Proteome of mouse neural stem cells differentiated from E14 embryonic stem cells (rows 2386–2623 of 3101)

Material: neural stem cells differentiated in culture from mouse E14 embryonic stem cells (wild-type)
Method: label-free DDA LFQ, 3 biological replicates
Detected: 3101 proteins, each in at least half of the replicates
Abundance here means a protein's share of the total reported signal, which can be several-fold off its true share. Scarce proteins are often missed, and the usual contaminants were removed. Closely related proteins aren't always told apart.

2386. Cmtr1 (Cap-specific mRNA (nucleoside-2'-O-)-methyltransferase 1) [Q9DBC3] [32 ppm]
2387. Adprs (ADP-ribosylhydrolase ARH3) [Q8CG72] [32 ppm]
2388. Rab23 (Ras-related protein Rab-23) [P35288] [32 ppm]
2389. Emc2 (ER membrane protein complex subunit 2) [Q9CRD2] [32 ppm]
2390. Hspbp1 (Hsp70-binding protein 1) [Q99P31] [32 ppm]
2391. Eif4g3 (Eukaryotic translation initiation factor 4 gamma 3) [Q80XI3] [32 ppm]
2392. Hexb (Beta-hexosaminidase subunit beta) [P20060] [32 ppm]
2393. Cnot2 (CCR4-NOT transcription complex subunit 2) [Q8C5L3] [32 ppm]
2394. Pphln1 (Periphilin-1) [Q8K2H1] [32 ppm]
2395. Ilkap (Integrin-linked kinase-associated serine/threonine phosphatase 2C) [Q8R0F6] [32 ppm]
2396. Terf1 (Telomeric repeat-binding factor 1) [P70371] [32 ppm]
2397. Fam3c (Protein FAM3C) [Q91VU0] [32 ppm]
2398. Tom1 (Target of Myb1 membrane trafficking protein) [O88746] [32 ppm]
2399. Cnot10 (CCR4-NOT transcription complex subunit 10) [Q8BH15] [32 ppm]
2400. Rpf1 (Ribosome production factor 1) [Q7TND5] [32 ppm]
2401. Scaf4 (SR-related and CTD-associated factor 4) [Q7TSH6] [32 ppm]
2402. Nemf (Ribosome quality control complex subunit NEMF) [Q8CCP0] [32 ppm]
2403. Chek1 (Serine/threonine-protein kinase Chk1) [O35280] [32 ppm]
2404. Dlgap5 (Disks large-associated protein 5) [Q8K4R9] [32 ppm]
2405. Sirt1 (NAD-dependent protein deacetylase sirtuin-1) [Q923E4] [32 ppm]
2406. Ascc3 (Activating signal cointegrator 1 complex subunit 3) [E9PZJ8] [32 ppm]
2407. Ddx54 (ATP-dependent RNA helicase DDX54) [Q8K4L0] [32 ppm]
2408. Ptpn1 (Tyrosine-protein phosphatase non-receptor type 1) [P35821] [32 ppm]
2409. Ina (Alpha-internexin) [P46660] [32 ppm]
2410. FAM120A (Constitutive coactivator of PPAR-gamma-like protein 1) [Q6A0A9] [32 ppm]
2411. Psmd10 (26S proteasome non-ATPase regulatory subunit 10) [Q9Z2X2] [32 ppm]
2412. Cds2 (Phosphatidate cytidylyltransferase 2) [Q99L43] [32 ppm]
2413. Ccnh (Cyclin-H) [Q61458] [32 ppm]
2414. Ints4 (Integrator complex subunit 4) [Q8CIM8] [32 ppm]
2415. Polr2g (DNA-directed RNA polymerase II subunit RPB7) [P62488] [31 ppm]
2416. Rsrc1 (Serine/Arginine-related protein 53) [Q9DBU6] [31 ppm]
2417. Reps1 (RalBP1-associated Eps domain-containing protein 1) [O54916] [31 ppm]
2418. Adgrl2 (Adhesion G protein-coupled receptor L2) [Q8JZZ7] [31 ppm]
2419. Cfap20 (Cilia- and flagella-associated protein 20) [Q8BTU1] [31 ppm]
2420. Pak1 (Serine/threonine-protein kinase PAK 1) [O88643] [31 ppm]
2421. Dock7 (Dedicator of cytokinesis protein 7) [Q8R1A4] [31 ppm]
2422. Rnpep (Aminopeptidase B) [Q8VCT3] [31 ppm]
2423. Eif2s3y (Eukaryotic translation initiation factor 2 subunit 3, Y-linked) [Q9Z0N2] [31 ppm]
2424. Otud4 (OTU domain-containing protein 4) [B2RRE7] [31 ppm]
2425. Hs1bp3 (HCLS1-binding protein 3) [Q3TC93] [31 ppm]
2426. Dhrs4 (Dehydrogenase/reductase SDR family member 4) [Q99LB2] [31 ppm]
2427. Plekha7 (Pleckstrin homology domain-containing family A member 7) [Q3UIL6] [31 ppm]
2428. Rmnd5a (E3 ubiquitin-protein ligase RMND5A) [Q80YQ8] [31 ppm]
2429. Limd2 (LIM domain-containing protein 2) [Q8BGB5] [31 ppm]
2430. Dgcr8 (Microprocessor complex subunit DGCR8) [Q9EQM6] [31 ppm]
2431. Mdk (Midkine) [P12025] [31 ppm]
2432. Aaas (Aladin) [P58742] [31 ppm]
2433. Sec63 (Translocation protein SEC63 homolog) [Q8VHE0] [31 ppm]
2434. Rps19bp1 (Active regulator of SIRT1) [Q8C6B9] [31 ppm]
2435. Gnl3l (Guanine nucleotide-binding protein-like 3-like protein) [Q6PGG6] [31 ppm]
2436. Glul (Glutamine synthetase) [P15105] [31 ppm]
2437. Sgf29 (SAGA-associated factor 29) [Q9DA08] [31 ppm]
2438. Lmna (Prelamin-A/C) [P48678] [31 ppm]
2439. Zc3h4 (Zinc finger CCCH domain-containing protein 4) [Q6ZPZ3] [31 ppm]
2440. Supv3l1 (ATP-dependent RNA helicase SUPV3L1, mitochondrial) [Q80YD1] [31 ppm]
2441. Usp19 (Ubiquitin carboxyl-terminal hydrolase 19) [Q3UJD6] [31 ppm]
2442. Dido1 (Death-inducer obliterator 1) [Q8C9B9] [31 ppm]
2443. Letm1 (Mitochondrial proton/calcium exchanger protein) [Q9Z2I0] [30 ppm]
2444. Nol8 (Nucleolar protein 8) [Q3UHX0] [30 ppm]
2445. Nudt16l1 (Tudor-interacting repair regulator protein) [Q8VHN8] [30 ppm]
2446. Anapc5 (Anaphase-promoting complex subunit 5) [Q8BTZ4] [30 ppm]
2447. Sec24a (Protein transport protein Sec24A) [Q3U2P1] [30 ppm]
2448. Med23 (Mediator of RNA polymerase II transcription subunit 23) [Q80YQ2] [30 ppm]
2449. Znhit6 (Box C/D snoRNA protein 1) [Q3UFB2] [30 ppm, detected in 2 of 3]
2450. Gap43 (Neuromodulin) [P06837] [30 ppm]
2451. Ctsl (Procathepsin L) [P06797] [30 ppm]
2452. Nubp2 (Cytosolic Fe-S cluster assembly factor NUBP2) [Q9R061] [30 ppm]
2453. Qprt (Nicotinate-nucleotide pyrophosphorylase [carboxylating]) [Q91X91] [30 ppm, detected in 2 of 3]
2454. Ipo4 (Importin-4) [Q8VI75] [30 ppm]
2455. Nub1 (NEDD8 ultimate buster 1) [P54729] [30 ppm]
2456. Prpf39 (Pre-mRNA-processing factor 39) [Q8K2Z2] [30 ppm]
2457. Parg (Poly(ADP-ribose) glycohydrolase) [O88622] [30 ppm]
2458. Exosc5 (Exosome complex component RRP46) [Q9CRA8] [30 ppm]
2459. Ankfy1 (Rabankyrin-5) [Q810B6] [30 ppm]
2460. Setd3 (Actin-histidine N-methyltransferase) [Q91WC0] [30 ppm]
2461. Dck (Deoxycytidine kinase) [P43346] [30 ppm]
2462. Ttc4 (Tetratricopeptide repeat protein 4) [Q8R3H9] [30 ppm]
2463. Fanci (Fanconi anemia group I protein homolog) [Q8K368] [30 ppm]
2464. Fnbp4 (Formin-binding protein 4) [Q6ZQ03] [30 ppm]
2465. Cdc16 (Cell division cycle protein 16 homolog) [Q8R349] [30 ppm]
2466. Naxe (NAD(P)H-hydrate epimerase) [Q8K4Z3] [30 ppm]
2467. Acadl (Long-chain specific acyl-CoA dehydrogenase, mitochondrial) [P51174] [30 ppm]
2468. Cdc26 (Anaphase-promoting complex subunit CDC26) [Q99JP4] [30 ppm]
2469. Mrps6 (Small ribosomal subunit protein bS6m) [P58064] [30 ppm]
2470. Tubgcp3 (Gamma-tubulin complex component 3) [P58854] [30 ppm]
2471. Saal1 (Protein SAAL1) [Q9D2C2] [30 ppm]
2472. Orc1 (Origin recognition complex subunit 1) [Q9Z1N2] [30 ppm]
2473. Mnat1 (CDK-activating kinase assembly factor MAT1) [P51949] [30 ppm]
2474. Safb2 (Scaffold attachment factor B2) [Q80YR5] [30 ppm]
2475. Ercc6l (DNA excision repair protein ERCC-6-like) [Q8BHK9] [30 ppm]
2476. Kdm3a (Lysine-specific demethylase 3A) [Q6PCM1] [30 ppm]
2477. Ift22 (Intraflagellar transport protein 22 homolog) [Q9DAI2] [29 ppm]
2478. Odc1 (Ornithine decarboxylase) [P00860] [29 ppm]
2479. Rex1bd (Required for excision 1-B domain-containing protein) [Q9CYZ6] [29 ppm]
2480. Pcid2 (PCI domain-containing protein 2) [Q8BFV2] [29 ppm]
2481. Dera (Deoxyribose-phosphate aldolase) [Q91YP3] [29 ppm]
2482. Wdtc1 (WD and tetratricopeptide repeats protein 1) [Q80ZK9] [29 ppm]
2483. Gfpt1 (Glutamine--fructose-6-phosphate aminotransferase [isomerizing] 1) [P47856] [29 ppm]
2484. Ndc80 (Kinetochore protein NDC80 homolog) [Q9D0F1] [29 ppm]
2485. Sqstm1 (Sequestosome-1) [Q64337] [29 ppm]
2486. Chp1 (Calcineurin B homologous protein 1) [P61022] [29 ppm]
2487. Dhx29 (ATP-dependent RNA helicase DHX29) [Q6PGC1] [29 ppm]
2488. Igf2r (Cation-independent mannose-6-phosphate receptor) [Q07113] [29 ppm]
2489. Ints5 (Integrator complex subunit 5) [Q8CHT3] [29 ppm]
2490. Mrpl13 (Large ribosomal subunit protein uL13m) [Q9D1P0] [29 ppm]
2491. Pck2 (Phosphoenolpyruvate carboxykinase [GTP], mitochondrial) [Q8BH04] [29 ppm]
2492. Kat7 (Histone acetyltransferase KAT7) [Q5SVQ0] [29 ppm]
2493. Ppil4 (Peptidyl-prolyl cis-trans isomerase-like 4) [Q9CXG3] [29 ppm]
2494. Cwc22 (Pre-mRNA-splicing factor CWC22 homolog) [Q8C5N3] [29 ppm]
2495. Necap1 (Adaptin ear-binding coat-associated protein 1) [Q9CR95] [29 ppm]
2496. Uba5 (Ubiquitin-like modifier-activating enzyme 5) [Q8VE47] [29 ppm]
2497. Pald1 (Paladin) [P70261] [29 ppm]
2498. Pnkp (Bifunctional polynucleotide phosphatase/kinase) [Q9JLV6] [29 ppm]
2499. Xrcc1 (DNA repair protein XRCC1) [Q60596] [29 ppm]
2500. Dnmt3a (DNA (cytosine-5)-methyltransferase 3A) [O88508] [29 ppm]
2501. Nop10 (H/ACA ribonucleoprotein complex subunit 3) [Q9CQS2] [29 ppm]
2502. Ap1m1 (AP-1 complex subunit mu-1) [P35585] [28 ppm]
2503. Ndc1 (Nucleoporin NDC1) [Q8VCB1] [28 ppm]
2504. Kifbp (KIF-binding protein) [Q6ZPU9] [28 ppm]
2505. Ndufs2 (NADH dehydrogenase [ubiquinone] iron-sulfur protein 2, mitochondrial) [Q91WD5] [28 ppm]
2506. Mrpl46 (Large ribosomal subunit protein mL46) [Q9EQI8] [28 ppm]
2507. Ptrhd1 (Putative peptidyl-tRNA hydrolase PTRHD1) [D3Z4S3] [28 ppm, detected in 2 of 3]
2508. Dusp3 (Dual specificity protein phosphatase 3) [Q9D7X3] [28 ppm]
2509. Dnaaf5 (Dynein axonemal assembly factor 5) [B9EJR8] [28 ppm]
2510. Iws1 (Protein IWS1 homolog) [Q8C1D8] [28 ppm]
2511. Kif4 (Chromosome-associated kinesin KIF4) [P33174] [28 ppm]
2512. Prrc2a (Protein PRRC2A) [Q7TSC1] [28 ppm]
2513. Riok2 (Serine/threonine-protein kinase RIO2) [Q9CQS5] [28 ppm]
2514. Gnl1 (Guanine nucleotide-binding protein-like 1) [P36916] [28 ppm]
2515. Tarbp2 (RISC-loading complex subunit TARBP2) [P97473] [28 ppm]
2516. Lgals3 (Galectin-3) [P16110] [28 ppm]
2517. Slc7a6os (Probable RNA polymerase II nuclear localization protein SLC7A6OS) [Q7TPE5] [28 ppm]
2518. Srfbp1 (Serum response factor-binding protein 1) [Q9CZ91] [28 ppm]
2519. Ap3d1 (AP-3 complex subunit delta-1) [O54774] [28 ppm]
2520. Exosc2 (Exosome complex component RRP4) [Q8VBV3] [28 ppm]
2521. Snx27 (Sorting nexin-27) [Q3UHD6] [28 ppm]
2522. Mrpl4 (Large ribosomal subunit protein uL4m) [Q9DCU6] [28 ppm]
2523. Mrpl58 (Large ribosomal subunit protein mL62) [Q8R035] [28 ppm]
2524. Fzd7/Fzd2 (Frizzled-7) [Q61090] [28 ppm]
2525. Mrpl37 (Large ribosomal subunit protein mL37) [Q921S7] [28 ppm]
2526. Nadk2 (NAD kinase 2, mitochondrial) [Q8C5H8] [28 ppm]
2527. Ptpn14 (Tyrosine-protein phosphatase non-receptor type 14) [Q62130] [28 ppm]
2528. Sugp1 (SURP and G-patch domain-containing protein 1) [Q8CH02] [28 ppm]
2529. Stxbp2 (Syntaxin-binding protein 2) [Q64324] [28 ppm]
2530. Ranbp10 (Ran-binding protein 10) [Q6VN19] [28 ppm]
2531. Rraga/Rragb (Ras-related GTP-binding protein A) [Q80X95] [27 ppm]
2532. Coprs (Coordinator of PRMT5 and differentiation stimulator) [Q9CQ13] [27 ppm]
2533. Fbxo22 (F-box only protein 22) [Q78JE5] [27 ppm]
2534. Sntb2 (Beta-2-syntrophin) [Q61235] [27 ppm]
2535. Ahsa2 (Activator of 90 kDa heat shock protein ATPase homolog 2) [Q8N9S3] [27 ppm]
2536. Washc5 (WASH complex subunit 5) [Q8C2E7] [27 ppm]
2537. Lamtor1 (Ragulator complex protein LAMTOR1) [Q9CQ22] [27 ppm]
2538. Tes (Testin) [P47226] [27 ppm]
2539. Erc1 (ELKS/Rab6-interacting/CAST family member 1) [Q99MI1] [27 ppm]
2540. Atf7ip (Activating transcription factor 7-interacting protein 1) [Q7TT18] [27 ppm]
2541. Ltn1 (E3 ubiquitin-protein ligase listerin) [Q6A009] [27 ppm]
2542. Rbbp6 (E3 ubiquitin-protein ligase RBBP6) [P97868] [27 ppm]
2543. Dpp9 (Dipeptidyl peptidase 9) [Q8BVG4] [27 ppm]
2544. Exoc4 (Exocyst complex component 4) [O35382] [27 ppm]
2545. Rbm19 (Probable RNA-binding protein 19) [Q8R3C6] [27 ppm]
2546. Trmt10c (tRNA methyltransferase 10 homolog C) [Q3UFY8] [27 ppm]
2547. Cul4a (Cullin-4A) [Q3TCH7] [27 ppm]
2548. Tbcd (Tubulin-specific chaperone D) [Q8BYA0] [27 ppm]
2549. Aldh18a1 (Delta-1-pyrroline-5-carboxylate synthase) [Q9Z110] [27 ppm]
2550. Larp4b (La-related protein 4B) [Q6A0A2] [27 ppm]
2551. Ubxn4 (UBX domain-containing protein 4) [Q8VCH8] [27 ppm]
2552. Nup188 (Nucleoporin NUP188) [Q6ZQH8] [27 ppm]
2553. Wdr46 (WD repeat-containing protein 46) [Q9Z0H1] [27 ppm]
2554. Plekhf2 (Pleckstrin homology domain-containing family F member 2) [Q91WB4] [27 ppm]
2555. Zc3hc1 (Zinc finger C3HC-type protein 1) [Q80YV2] [27 ppm]
2556. Vamp8 (Vesicle-associated membrane protein 8) [O70404] [27 ppm]
2557. Hm13 (Signal peptide peptidase) [Q9D8V0] [27 ppm]
2558. Gpatch4 (G patch domain-containing protein 4) [Q3TFK5] [27 ppm]
2559. Nipsnap3b (Protein NipSnap homolog 3B) [Q9CQE1] [27 ppm]
2560. Sh3glb2 (Endophilin-B2) [Q8R3V5] [27 ppm]
2561. Mrpl38 (Large ribosomal subunit protein mL38) [Q8K2M0] [27 ppm]
2562. Ube2q1 (Ubiquitin-conjugating enzyme E2 Q1) [Q7TSS2] [27 ppm, detected in 2 of 3]
2563. Mpp7 (MAGUK p55 subfamily member 7) [Q8BVD5] [27 ppm]
2564. Rbm33 (RNA-binding protein 33) [Q9CXK9] [27 ppm]
2565. Carmil1 (F-actin-uncapping protein LRRC16A) [Q6EDY6] [27 ppm]
2566. Mrps18b (Small ribosomal subunit protein mS40) [Q99N84] [27 ppm]
2567. Colgalt1 (Procollagen galactosyltransferase 1) [Q8K297] [27 ppm, detected in 2 of 3]
2568. Pop4 (Ribonuclease P protein subunit p29) [Q9CR08] [27 ppm]
2569. Rbm34 (RNA-binding protein 34) [Q8C5L7] [27 ppm]
2570. Mrps35 (Small ribosomal subunit protein mS35) [Q8BJZ4] [26 ppm]
2571. Pnpla6 (Patatin-like phospholipase domain-containing protein 6) [Q3TRM4] [26 ppm]
2572. Kif2c (Kinesin-like protein KIF2C) [Q922S8] [26 ppm]
2573. Pcyt1a/Pcyt1b (Choline-phosphate cytidylyltransferase A) [P49586] [26 ppm]
2574. Natd1 (Protein NATD1) [Q9DBW3] [26 ppm]
2575. Znf281 (Zinc finger protein 281) [Q99LI5] [26 ppm]
2576. Kin (DNA/RNA-binding protein KIN17) [Q8K339] [26 ppm]
2577. Fntb (Protein farnesyltransferase subunit beta) [Q8K2I1] [26 ppm]
2578. Ccnb2 (G2/mitotic-specific cyclin-B2) [P30276] [26 ppm]
2579. Nptn (Neuroplastin) [P97300] [26 ppm]
2580. Riok1 (Serine/threonine-protein kinase RIO1) [Q922Q2] [26 ppm]
2581. Upf2 (Regulator of nonsense transcripts 2) [A2AT37] [26 ppm]
2582. Ndufaf4 (NADH dehydrogenase [ubiquinone] 1 alpha subcomplex assembly factor 4) [Q9D1H6] [26 ppm]
2583. Atp2b1 (Plasma membrane calcium-transporting ATPase 1) [G5E829] [26 ppm]
2584. Dhx33 (ATP-dependent RNA helicase DHX33) [Q80VY9] [26 ppm]
2585. Cenph (Centromere protein H) [Q9QYM8] [26 ppm]
2586. Acad9 (Complex I assembly factor ACAD9, mitochondrial) [Q8JZN5] [26 ppm]
2587. Lyn/Hck/Src/… (Tyrosine-protein kinase Lyn) [P25911] [26 ppm]
2588. Pgm1 (Phosphoglucomutase-1) [Q9D0F9] [26 ppm]
2589. Lrp1 (Prolow-density lipoprotein receptor-related protein 1) [Q91ZX7] [26 ppm]
2590. Git1 (ARF GTPase-activating protein GIT1) [Q68FF6] [26 ppm, detected in 2 of 3]
2591. Hbs1l (HBS1-like protein) [Q69ZS7] [26 ppm]
2592. Thada (tRNA (32-2'-O)-methyltransferase regulator THADA) [A8C756] [26 ppm]
2593. Wdr33 (pre-mRNA 3' end processing protein WDR33) [Q8K4P0] [26 ppm]
2594. Ctsb (Cathepsin B) [P10605] [26 ppm]
2595. Tsen15 (tRNA-splicing endonuclease subunit Sen15) [Q8R3W5] [26 ppm]
2596. Znf326 (DBIRD complex subunit ZNF326) [O88291] [26 ppm]
2597. Dcun1d1/Dcun1d2 (DCN1-like protein 1) [Q9QZ73] [26 ppm]
2598. Plod2 (Procollagen-lysine,2-oxoglutarate 5-dioxygenase 2) [Q9R0B9] [26 ppm]
2599. Tipin (TIMELESS-interacting protein) [Q91WA1] [26 ppm]
2600. Csnk1d/Csnk1e (Casein kinase I isoform delta) [Q9DC28] [26 ppm]
2601. Mrpl23 (Large ribosomal subunit protein uL23m) [O35972] [26 ppm]
2602. Lancl2 (LanC-like protein 2) [Q9JJK2] [26 ppm]
2603. Elp4 (Elongator complex protein 4) [Q9ER73] [26 ppm]
2604. Hook2 (Protein Hook homolog 2) [Q7TMK6] [26 ppm, detected in 2 of 3]
2605. Sucla2 (Succinate--CoA ligase [ADP-forming] subunit beta, mitochondrial) [Q9Z2I9] [26 ppm]
2606. Atp6ap1 (V-type proton ATPase subunit S1) [Q9R1Q9] [26 ppm]
2607. Iars2 (Isoleucine--tRNA ligase, mitochondrial) [Q8BIJ6] [26 ppm]
2608. Gtf3c1 (General transcription factor 3C polypeptide 1) [Q8K284] [26 ppm]
2609. Thyn1 (Thymocyte nuclear protein 1) [Q91YJ3] [26 ppm]
2610. Mrps7 (Small ribosomal subunit protein uS7m) [Q80X85] [26 ppm]
2611. Sacm1l (Phosphatidylinositol-3-phosphatase SAC1) [Q9EP69] [26 ppm]
2612. Trrap (Transformation/transcription domain-associated protein) [Q80YV3] [26 ppm]
2613. Rab35 (Ras-related protein Rab-35) [Q6PHN9] [25 ppm, detected in 2 of 3]
2614. Bak1 (Bcl-2 homologous antagonist/killer) [O08734] [25 ppm]
2615. Melk (Maternal embryonic leucine zipper kinase) [Q61846] [25 ppm]
2616. Efhd2 (EF-hand domain-containing protein D2) [Q9D8Y0] [25 ppm]
2617. Pih1d1 (PIH1 domain-containing protein 1) [Q9CQJ2] [25 ppm]
2618. Nck1 (SH2/SH3 adapter protein Nck1) [Q99M51] [25 ppm]
2619. Dnaaf10 (Dynein axonemal assembly factor 10) [Q8BGF3] [25 ppm]
2620. Ppm1b (Protein phosphatase 1B) [P36993] [25 ppm]
2621. Arhgap17 (Rho GTPase-activating protein 17) [Q3UIA2] [25 ppm]
2622. Ints7 (Integrator complex subunit 7) [Q7TQK1] [25 ppm]
2623. Dpm1 (Dolichol-phosphate mannosyltransferase subunit 1) [O70152] [25 ppm, detected in 2 of 3]